BcDNA:RH70154 (FI09204p) in Drosophila melanogaster [Q9VK39]

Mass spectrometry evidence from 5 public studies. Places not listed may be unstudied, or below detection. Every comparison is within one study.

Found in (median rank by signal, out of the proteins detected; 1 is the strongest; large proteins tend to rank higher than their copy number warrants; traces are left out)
female reproductive tract	no. 680 of 1700 (1 study)
head	no. 2300 of 5100 (2 studies, 1100 to 3500)
prepupa	no. 3300 of 6900 (1 study)
larva	no. 3000 of 5000 (1 study)

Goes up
Lsp2 RNAi vs lacZ RNAi control — adult female Drosophila melanogaster at day 4 — 3.4× (n=6)
POLγ exonuclease-deficient mtDNA mutator vs tamas wild-type control — fat body of third instar Drosophila melanogaster larvae — 14× (n=4)
POLγ exonuclease-deficient mtDNA mutator vs tamas wild-type control — whole third instar Drosophila melanogaster larvae — 16× (n=4)